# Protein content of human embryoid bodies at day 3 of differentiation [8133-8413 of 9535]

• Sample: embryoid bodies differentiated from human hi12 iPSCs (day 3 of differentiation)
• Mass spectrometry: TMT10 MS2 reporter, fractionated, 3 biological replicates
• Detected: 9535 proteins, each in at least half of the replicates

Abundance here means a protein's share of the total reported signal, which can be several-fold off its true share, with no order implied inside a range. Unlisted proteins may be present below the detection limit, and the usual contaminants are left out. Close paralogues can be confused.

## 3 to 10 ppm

| gene | description |
| --- | --- |
| A0A2R8Y611 |  |
| ABCC10 | ATP-binding cassette sub-family C member 10 |
| ADAM15 | Disintegrin and metalloproteinase domain-containing protein 15 |
| ADAM23 | Disintegrin and metalloproteinase domain-containing protein 23 |
| ADAMTS16 | A disintegrin and metalloproteinase with thrombospondin motifs 16 |
| ADCK1 | AarF domain-containing protein kinase 1 |
| ADRA2A | Alpha-2A adrenergic receptor |
| AGPAT2 | 1-acyl-sn-glycerol-3-phosphate acyltransferase beta |
| AHI1 | Jouberin |
| AKR1B10 | Aldo-keto reductase family 1 member B10 |
| ALKBH3 | Alpha-ketoglutarate-dependent dioxygenase alkB homolog 3 |
| ALOX15 | Polyunsaturated fatty acid lipoxygenase ALOX15 |
| ANKRD16 | Ankyrin repeat domain-containing protein 16 |
| ANKRD52 | Serine/threonine-protein phosphatase 6 regulatory ankyrin repeat subunit C |
| ANKRD54 | Ankyrin repeat domain-containing protein 54 |
| ANTXR2 | Anthrax toxin receptor 2 |
| AP1S1 | AP-1 complex subunit sigma-1A |
| APBA1 | Amyloid-beta A4 precursor protein-binding family A member 1 |
| ARHGAP24 | Rho GTPase-activating protein 24 |
| ARMC5 | Armadillo repeat-containing protein 5 |
| ATF3 | Cyclic AMP-dependent transcription factor ATF-3 |
| ATXN7L3 | Ataxin-7-like protein 3 |
| BBS2 | BBSome complex member BBS2 |
| BCL7B | B-cell CLL/lymphoma 7 protein family member B |
| BDP1 | Transcription factor TFIIIB component B'' homolog |
| BFAR | Bifunctional apoptosis regulator |
| BMP1/TLL2 | Bone morphogenetic protein 1 |
| C1orf43 | Protein C1orf43 |
| CA4 | Carbonic anhydrase 4 |
| CCDC66 | Coiled-coil domain-containing protein 66 |
| CCND2 | G1/S-specific cyclin-D2 |
| CCT6B | T-complex protein 1 subunit zeta-2 |
| CELSR1 | Cadherin EGF LAG seven-pass G-type receptor 1 |
| CHCHD7 | Coiled-coil-helix-coiled-coil-helix domain-containing protein 7 |
| CIAO2B | Cytosolic iron-sulfur assembly component 2B |
| CLMP | CXADR-like membrane protein |
| CNTNAP1 | Contactin-associated protein 1 |
| COMMD5 | COMM domain-containing protein 5 |
| COQ4 | Ubiquinone biosynthesis protein COQ4 homolog, mitochondrial |
| COX17 | Cytochrome c oxidase copper chaperone |
| COX8A | Cytochrome c oxidase subunit 8A, mitochondrial |
| CPTP | Ceramide-1-phosphate transfer protein |
| CROT | Peroxisomal carnitine O-octanoyltransferase |
| CRTC1 | CREB-regulated transcription coactivator 1 |
| CRYBB1 | Beta-crystallin B1 |
| CSNK1G2 | Casein kinase I isoform gamma-2 |
| CTHRC1 | Collagen triple helix repeat-containing protein 1 |
| DAB1 | Disabled homolog 1 |
| DALRD3 | DALR anticodon-binding domain-containing protein 3 |
| DCAF10 | DDB1- and CUL4-associated factor 10 |
| DEAF1 | Deformed epidermal autoregulatory factor 1 homolog |
| DENND3 | DENN domain-containing protein 3 |
| DIXDC1 | Dixin |
| DLGAP1 | Disks large-associated protein 1 |
| DNAJC18 | DnaJ homolog subfamily C member 18 |
| DOK1 | Docking protein 1 |
| DPH3 | Diphthamide biosynthesis protein 3 |
| DPPA2 | Developmental pluripotency-associated protein 2 |
| DTX3 | Probable E3 ubiquitin-protein ligase DTX3 |
| DUS4L | tRNA-dihydrouridine(20a/20b) synthase [NAD(P)+]-like |
| DYNC2I1 | Cytoplasmic dynein 2 intermediate chain 1 |
| DYNLT2B | Dynein light chain Tctex-type protein 2B |
| EDEM2 | ER degradation-enhancing alpha-mannosidase-like protein 2 |
| EEF1AKMT4/EEF1AKMT4-ECE2 | EEF1A lysine methyltransferase 4 |
| EFEMP1 | EGF-containing fibulin-like extracellular matrix protein 1 |
| EFNB3 | Ephrin-B3 |
| EIF4EBP1 | Eukaryotic translation initiation factor 4E-binding protein 1 |
| EPC2 | Enhancer of polycomb homolog 2 |
| ERCC6L2 | DNA excision repair protein ERCC-6-like 2 |
| ESRRA | Steroid hormone receptor ERR1 |
| EZH1 | Histone-lysine N-methyltransferase EZH1 |
| FAM110B | Protein FAM110B |
| FAM13A | Protein FAM13A |
| FAM174B | Membrane protein FAM174B |
| FAM184A | Protein FAM184A |
| FAR2 | Fatty acyl-CoA reductase 2 |
| FASTK | Fas-activated serine/threonine kinase |
| FBP1 | Fructose-1,6-bisphosphatase 1 |
| FEM1A | Protein fem-1 homolog A |
| FGFBP3 | Fibroblast growth factor-binding protein 3 |
| FGFRL1 | Fibroblast growth factor receptor-like 1 |
| FIGN | Fidgetin |
| FNTB | Protein farnesyltransferase subunit beta |
| FOXA3 | Hepatocyte nuclear factor 3-gamma |
| FUNDC1 | FUN14 domain-containing protein 1 |
| FURIN | Furin |
| FZD6 | Frizzled-6 |
| GAS6 | Growth arrest-specific protein 6 |
| GATC | Glutamyl-tRNA(Gln) amidotransferase subunit C, mitochondrial |
| GDPGP1 | GDP-D-glucose phosphorylase 1 |
| GPR180 | Integral membrane protein GPR180 |
| HAAO | 3-hydroxyanthranilate 3,4-dioxygenase |
| HACD1 | Very-long-chain (3R)-3-hydroxyacyl-CoA dehydratase 1 |
| HBP1 | HMG box-containing protein 1 |
| HECW2 | E3 ubiquitin-protein ligase HECW2 |
| HES1 | Transcription factor HES-1 |
| HLA-B | HLA class I histocompatibility antigen, B alpha chain |
| HLA-E | HLA class I histocompatibility antigen, alpha chain E |
| HLA-G | HLA class I histocompatibility antigen, alpha chain G |
| HMBOX1 | Homeobox-containing protein 1 |
| HMGXB3 | HMG domain-containing protein 3 |
| HRC | Sarcoplasmic reticulum histidine-rich calcium-binding protein |
| HS6ST1 | Heparan-sulfate 6-O-sulfotransferase 1 |
| ID3 | DNA-binding protein inhibitor ID-3 |
| IFIT5 | Interferon-induced protein with tetratricopeptide repeats 5 |
| IL18 | Interleukin-18 |
| INO80D | INO80 complex subunit D |
| INTU | Protein inturned |
| IPPK | Inositol-pentakisphosphate 2-kinase |
| IRF2 | Interferon regulatory factor 2 |
| IRF7 | Interferon regulatory factor 7 |
| ISL1 | Insulin gene enhancer protein ISL-1 |
| ITGB3BP | Centromere protein R |
| JMJD4 | 2-oxoglutarate and iron-dependent oxygenase JMJD4 |
| JPH2 | Junctophilin-2 |
| KCNK5 | Potassium channel subfamily K member 5 |
| KIAA1958 | Uncharacterized protein KIAA1958 |
| KLF3 | Krueppel-like factor 3 |
| KLHDC2 | Kelch domain-containing protein 2 |
| KLHL13 | Kelch-like protein 13 |
| KNDC1 | Kinase non-catalytic C-lobe domain-containing protein 1 |
| KRTCAP3 | Keratinocyte-associated protein 3 |
| L3HYPDH | Trans-3-hydroxy-L-proline dehydratase |
| LCOR | Ligand-dependent corepressor |
| LEFTY2 | Left-right determination factor 2 |
| LETMD1 | LETM1 domain-containing protein 1 |
| LGR4 | Leucine-rich repeat-containing G-protein coupled receptor 4 |
| LIPE | Hormone-sensitive lipase |
| LPIN3 | Phosphatidate phosphatase LPIN3 |
| LRAT | Lecithin retinol acyltransferase |
| LSM5 | U6 snRNA-associated Sm-like protein LSm5 |
| LYSMD1 | LysM and putative peptidoglycan-binding domain-containing protein 1 |
| MAGEA4 | Melanoma-associated antigen 4 |
| MAPT | Microtubule-associated protein tau |
| MARCHF5 | E3 ubiquitin-protein ligase MARCHF5 |
| MCEE | Methylmalonyl-CoA epimerase, mitochondrial |
| MCM9 | DNA helicase MCM9 |
| MCTS2 | Malignant T-cell-amplified sequence 2 |
| MDP1 | Magnesium-dependent phosphatase 1 |
| MED7 | Mediator of RNA polymerase II transcription subunit 7 |
| METTL2A | tRNA N(3)-cytidine methyltransferase METTL2A |
| MIB2 | E3 ubiquitin-protein ligase MIB2 |
| MIDN | Midnolin |
| MPHOSPH9 | M-phase phosphoprotein 9 |
| MTMR7 | Phosphatidylinositol-3-phosphate phosphatase MTMR7 |
| MVB12B | Multivesicular body subunit 12B |
| MYADM | Myeloid-associated differentiation marker |
| NAALAD2 | N-acetylated-alpha-linked acidic dipeptidase 2 |
| NAB1 | NGFI-A-binding protein 1 |
| NAT9 | N-acetyltransferase 9 |
| NBDY | Negative regulator of P-body association |
| NEDD9 | Enhancer of filamentation 1 |
| NEU3 | Sialidase-3 |
| NFATC3 | Nuclear factor of activated T-cells, cytoplasmic 3 |
| NFIL3 | Nuclear factor interleukin-3-regulated protein |
| NGFR | Tumor necrosis factor receptor superfamily member 16 |
| NHSL2 | NHS-like protein 2 |
| NRCAM | Neuronal cell adhesion molecule |
| ODF2 | Outer dense fiber protein 2 |
| OTUD3 | OTU domain-containing protein 3 |
| PABIR2 | PABIR family member 2 |
| PAQR3 | Progestin and adipoQ receptor family member 3 |
| PCMTD2 | Protein-L-isoaspartate O-methyltransferase domain-containing protein 2 |
| PDCD7 | Programmed cell death protein 7 |
| PDE3A | cGMP-inhibited 3',5'-cyclic phosphodiesterase 3A |
| PELI2 | E3 ubiquitin-protein ligase pellino homolog 2 |
| PET117 | Protein PET117 homolog, mitochondrial |
| PEX2 | Peroxisome biogenesis factor 2 |
| PGS1 | CDP-diacylglycerol--glycerol-3-phosphate 3-phosphatidyltransferase, mitochondrial |
| PHLDB3 | Pleckstrin homology-like domain family B member 3 |
| PHYHIP | Phytanoyl-CoA hydroxylase-interacting protein |
| PIGH | Phosphatidylinositol N-acetylglucosaminyltransferase subunit H |
| PIK3CA | Phosphatidylinositol 4,5-bisphosphate 3-kinase catalytic subunit alpha isoform |
| PIK3CD | Phosphatidylinositol 4,5-bisphosphate 3-kinase catalytic subunit delta isoform |
| PLAUR | Urokinase plasminogen activator surface receptor |
| PLEKHA3 | Pleckstrin homology domain-containing family A member 3 |
| PLEKHO1 | Pleckstrin homology domain-containing family O member 1 |
| PMAIP1 | Phorbol-12-myristate-13-acetate-induced protein 1 |
| PNKD | Probable thioesterase PNKD |
| POMT1 | Protein O-mannosyl-transferase 1 |
| PPDPF | Pancreatic progenitor cell differentiation and proliferation factor |
| PPP1R12B | Protein phosphatase 1 regulatory subunit 12B |
| PPP2R5B | Serine/threonine-protein phosphatase 2A 56 kDa regulatory subunit beta isoform |
| PTPRM | Receptor-type tyrosine-protein phosphatase mu |
| PTRH1 | Peptidyl-tRNA hydrolase |
| R3HDM4 | R3H domain-containing protein 4 |
| RAB27A | Ras-related protein Rab-27A |
| RAB37 | Ras-related protein Rab-37 |
| RAB3IL1 | Guanine nucleotide exchange factor for Rab-3A |
| RAD51C | DNA repair protein RAD51 homolog 3 |
| RAPGEF5 | Rap guanine nucleotide exchange factor 5 |
| RBKS | Ribokinase |
| REEP6 | Receptor expression-enhancing protein 6 |
| RFFL | E3 ubiquitin-protein ligase rififylin |
| RFXAP | Regulatory factor X-associated protein |
| RIT1 | GTP-binding protein Rit1 |
| RND2 | Rho-related GTP-binding protein RhoN |
| RNLS | Renalase |
| RPGR | X-linked retinitis pigmentosa GTPase regulator |
| S100A16 | Protein S100-A16 |
| SAYSD1 | SAYSvFN domain-containing protein 1 |
| SBK1 | Serine/threonine-protein kinase SBK1 |
| SCAPER | S phase cyclin A-associated protein in the endoplasmic reticulum |
| SCRN3 | Secernin-3 |
| SELENOI | Ethanolaminephosphotransferase 1 |
| SGK3 | Serine/threonine-protein kinase Sgk3 |
| SGSM3 | Small G protein signaling modulator 3 |
| SHANK3 | SH3 and multiple ankyrin repeat domains protein 3 |
| SLC1A1 | Excitatory amino acid transporter 3 |
| SLC22A17 | Solute carrier family 22 member 17 |
| SLC22A23 | Solute carrier family 22 member 23 |
| SLC25A36 | Solute carrier family 25 member 36 |
| SLC35C1 | GDP-fucose transporter 1 |
| SLC4A8 | Electroneutral sodium bicarbonate exchanger 1 |
| SLC6A15 | Sodium-dependent neutral amino acid transporter B(0)AT2 |
| SLC7A6 | Y+L amino acid transporter 2 |
| SLCO3A1 | Solute carrier organic anion transporter family member 3A1 |
| SNURF | SNRPN upstream reading frame protein |
| SNX13 | Sorting nexin-13 |
| SOAT1 | Sterol O-acyltransferase 1 |
| SOX9 | Transcription factor SOX-9 |
| SPATA24 | Spermatogenesis-associated protein 24 |
| SPIN4 | Spindlin-4 |
| SPOCK1 | Testican-1 |
| STAMBPL1 | AMSH-like protease |
| STK17B | Serine/threonine-protein kinase 17B |
| STN1 | CST complex subunit STN1 |
| SUSD5 | Sushi domain-containing protein 5 |
| SYNJ1 | Synaptojanin-1 |
| SZT2 | KICSTOR complex protein SZT2 |
| TADA2A | Transcriptional adapter 2-alpha |
| TARS3 | Threonine--tRNA ligase 2, cytoplasmic |
| TC2N | Tandem C2 domains nuclear protein |
| TCEAL7 | Transcription elongation factor A protein-like 7 |
| TEP1 | Telomerase protein component 1 |
| TESK2 | Dual specificity testis-specific protein kinase 2 |
| TGFB3 | Transforming growth factor beta-3 proprotein |
| TIGD2 | Tigger transposable element-derived protein 2 |
| TIMM10 | Mitochondrial import inner membrane translocase subunit Tim10 |
| TIMP1 | Metalloproteinase inhibitor 1 |
| TMEM100 | Transmembrane protein 100 |
| TMEM120A | Transmembrane protein 120A |
| TMEM41A | Transmembrane protein 41A |
| TMEM67 | Meckelin |
| TNFAIP1 | BTB/POZ domain-containing adapter for CUL3-mediated RhoA degradation protein 2 |
| TNFRSF11A | Tumor necrosis factor receptor superfamily member 11A |
| TNFRSF12A | Tumor necrosis factor receptor superfamily member 12A |
| TNK2 | Activated CDC42 kinase 1 |
| TNKS2 | Poly [ADP-ribose] polymerase tankyrase-2 |
| TPST1 | Protein-tyrosine sulfotransferase 1 |
| TRIM6 | Tripartite motif-containing protein 6 |
| TRIM72 | Tripartite motif-containing protein 72 |
| TRIM9 | E3 ubiquitin-protein ligase TRIM9 |
| TRMT44 | Probable tRNA (uracil-O(2)-)-methyltransferase |
| TROAP | Tastin |
| TSKU | Tsukushi |
| TUBB1 | Tubulin beta-1 chain |
| UBE2V1 | Ubiquitin-conjugating enzyme E2 variant 1 |
| UBE2W | Ubiquitin-conjugating enzyme E2 W |
| UBIAD1 | UbiA prenyltransferase domain-containing protein 1 |
| USP43 | Ubiquitin carboxyl-terminal hydrolase 43 |
| WDR87 | WD repeat-containing protein 87 |
| WFIKKN1 | WAP, Kazal, immunoglobulin, Kunitz and NTR domain-containing protein 1 |
| WWTR1 | WW domain-containing transcription regulator protein 1 |
| ZCCHC24 | Zinc finger CCHC domain-containing protein 24 |
| ZDHHC15 | Palmitoyltransferase ZDHHC15 |
| ZDHHC21 | Palmitoyltransferase ZDHHC21 |
| ZFAND2B | AN1-type zinc finger protein 2B |
| ZFP42 | Zinc finger protein 42 homolog |
| ZHX1-C8orf76/C8orf76 | Zinc fingers and homeoboxes protein 1, isoform 2 |
| ZNF189 | Zinc finger protein 189 |
| ZNF280B | Zinc finger protein 280B |
| ZNF296 | Zinc finger protein 296 |
| ZNF432 | Zinc finger protein 432 |
| ZNF564 | Zinc finger protein 564 |
| ZNF567 | Zinc finger protein 567 |
| ZNF569 | Zinc finger protein 569 |
| ZNF7 | Zinc finger protein 7 |
| ZNF836 | Zinc finger protein 836 |
| ZSCAN16 | Zinc finger and SCAN domain-containing protein 16 |
| ZSCAN26 | Zinc finger and SCAN domain-containing protein 26 |